## Daphnia magna APZ42_028741 Lissencephaly-1 homolog

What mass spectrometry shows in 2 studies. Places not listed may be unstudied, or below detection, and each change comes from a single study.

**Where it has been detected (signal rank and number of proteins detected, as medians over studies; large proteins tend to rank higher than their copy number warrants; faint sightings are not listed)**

* whole body; no. 1100 of 4400 (1 study)
* whole organism; no. 850 of 2300 (1 study)
* gut; no. 1300 of 5000 (1 study)